Mus musculus Rab11fip2 – Rab11 family-interacting protein 2 [G3XA57]

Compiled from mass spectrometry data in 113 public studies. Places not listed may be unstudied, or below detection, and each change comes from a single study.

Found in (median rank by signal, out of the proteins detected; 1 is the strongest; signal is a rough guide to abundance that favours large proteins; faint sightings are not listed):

• stomach  no. 1300 of 7700 (1 study)
• MIN6 cells  no. 1500 of 8300 (1 study)
• primary neurons  no. 2300 of 9200 (1 study)
• thalamus  no. 2700 of 8800 (1 study)
• prefrontal cortex  no. 2300 of 5600 (4 studies, 2200 to 3000)
• cerebral cortex  no. 2500 of 6300 (11 studies, middle half 2100 to 3200)
• round spermatids  no. 2500 of 6100 (2 studies, 1900 to 3100)
• frontal cortex  no. 2400 of 5400 (2 studies, 2300 to 2500)
• brain  no. 2500 of 5800 (28 studies, middle half 2200 to 3000)
• dentate gyrus  no. 2300 of 4700 (1 study)
• striatum  no. 2700 of 6100 (6 studies, 1900 to 4000)
• hypothalamus  no. 2900 of 6700 (4 studies, 2600 to 4200)
• hippocampus  no. 2500 of 4900 (27 studies, middle half 1900 to 2800)
• cortical neurons  no. 2800 of 5800 (4 studies, 1900 to 4000)
• retina  no. 3200 of 6700 (4 studies, 1600 to 4500)
• cultured hippocampal neurons  no. 2800 of 4400 (1 study)
• dentate gyrus granule cell layer  no. 2600 of 3700 (1 study)
• forebrain excitatory neurons  no. 2900 of 4700 (1 study)
• kidney  no. 4600 of 11000 (1 study)
• hippocampal neurons  no. 4200 of 8000 (1 study)
• testis  no. 4000 of 7200 (3 studies, 3300 to 5000)
• liver  no. 5000 of 11000 (1 study)
• embryo head  no. 4400 of 7400 (1 study)
• cerebellum  no. 4300 of 6900 (3 studies, 4200 to 4800)
• hippocampal graft (Homo sapiens with Mus musculus)  no. 4700 of 7600 (1 study)
• lung fibroblasts  no. 4600 of 7100 (1 study)
• podocytes  no. 5100 of 7400 (1 study)

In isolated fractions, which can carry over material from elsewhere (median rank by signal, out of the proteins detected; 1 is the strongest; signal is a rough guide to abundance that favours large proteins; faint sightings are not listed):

• cerebral cortex, synaptosomes  no. 560 of 8100 (1 study)
• hippocampus, cytosol  no. 600 of 7800 (1 study)
• cerebral cortex, cytosol  no. 680 of 8200 (1 study)
• cerebral cortex, synaptoneurosomes  no. 1100 of 8600 (1 study)

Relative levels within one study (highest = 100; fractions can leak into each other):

• brain 100, kidney 29, liver 25
• frontal cortex 100, hippocampus 99, septum 83, striatum 83, down to cerebellum 34

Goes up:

• sorted male germ cells from mouse testis | zygotene vs leptotene spermatocytes | 4.4x (n=3)
• sorted male germ cells from mouse testis | early pachytene vs zygotene spermatocytes | 2.2x (n=3)

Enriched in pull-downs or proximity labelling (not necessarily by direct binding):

• alpha-TC1.6 mouse pancreatic alpha cells | SMNDC1 pull-down vs control pull-down | quantified only in SMNDC1 IP (n=2)
• streptavidin pull-downs of biotinylated proteins from cortex of adult mice with astrocyte-specific AAV expression | astrocyte TurboID pull-down vs tdTomato control pull-down, both LPS-injected | 3.6x (n=3)
• beta-TC3 mouse pancreatic beta cells | SMNDC1 pull-down vs control pull-down | quantified only in SMNDC1 IP (n=2)
• brain tissue of wild-type and R6/2 Huntington's disease model mice, co-immunoprecipitation | anti-RBM5 mouse antibody pull-down vs no-antibody control, R6/2 model | quantified only in HD RBM5 mouse Ab (n=4)
• immunoprecipitates from brain hemispheres of newborn (P0) mice | anti-MYT1L pull-down vs IgG control, in wild-type mice | quantified only in WT MYT1L IP (n=3)
• immunoprecipitates from brain hemispheres of newborn (P0) mice | anti-MYT1L pull-down vs IgG control, in heterozygous Myt1l mutant mice | quantified only in HET MYT1L IP (n=3)
• immunoprecipitates from brain hemispheres of newborn (P0) mice | anti-MYT1L pull-down vs IgG control, in homozygous Myt1l mutant mice | quantified only in HOM MYT1L IP (n=3)
• streptavidin pull-downs of APEX2-biotinylated proteins from the substantia nigra pars compacta of adult mice with Anxa1-Cre-targeted dopamine neurons | Anxa1-Cre APEX2 pull-down vs Cre-negative control, Lrrk2 G2019S vehicle | 6.1x (n=3)

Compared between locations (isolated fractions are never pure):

• Mus musculus | isolated brain endothelial cells vs full brain tissue | 8.9x lower (n=4)
• Mus musculus synaptic membranes | cerebellum vs hippocampus, males | 3.9x lower (n=4)
• Mus musculus | cerebellum vs frontal cortex | 3x lower (n=8)
• Mus musculus | dorsal spinal cord vs dorsal root ganglia | 4.3x higher (n=6)
• Mus musculus | kidney vs brain | 3.5x lower (n=2)
• Mus musculus nuclear extract | kidney vs liver, ZT4 | quantified only in Kidney ZT4 (n=3)
• Mus musculus | liver vs brain | 4.1x lower (n=2)

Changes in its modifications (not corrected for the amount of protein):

• S277 phosphorylation (G3XA57): mouse 3T3-L1 adipocytes differentiated in culture | insulin (100 nM, 10 min) vs no insulin, in MPQ-treated cells | 1.6x higher (n=4)
• S277 phosphorylation (G3XA57): mouse 3T3-L1 adipocytes differentiated in culture | dexamethasone vs untreated, both unstimulated | 2.2x higher (n=4)
• S277 phosphorylation (G3XA57): mouse NIH3T3 cell clones stably expressing human Erk1 | day 3 vs day 1 after plating, Erk1 R84H | 3.3x lower (n=3)
• S388 phosphorylation (G3XA57): mouse 3T3-L1 adipocytes differentiated in culture | insulin (100 nM, 10 min) vs no insulin, in control cells | 9.8x higher (n=6)
• S388 phosphorylation (G3XA57): mouse 3T3-L1 adipocytes differentiated in culture | insulin (100 nM, 10 min) vs no insulin, in dexamethasone-treated cells | 8.7x higher (n=4)
• S388 phosphorylation (G3XA57): mouse 3T3-L1 adipocytes differentiated in culture | insulin (100 nM, 10 min) vs no insulin, in TNF-treated cells | 6.8x higher (n=4)
• S388 phosphorylation (G3XA57): mouse 3T3-L1 adipocytes differentiated in culture | insulin (100 nM, 10 min) vs no insulin, in antimycin A-treated cells | 12x higher (n=4); this study has 2 more such comparisons
• S388 phosphorylation (G3XA57): cultured hippocampal neurons from mouse embryos (DIV21) | high KCl (56 mM, 5 min) vs low KCl (5.6 mM, 5 min) | 1.4x lower (n=4)
• S388 phosphorylation (G3XA57): quiescent primary lung fibroblasts from mice, grown to confluence in culture | 450 mOsm/l medium vs 350 mOsm/l control, both at 37 °C | 1.9x lower (n=2)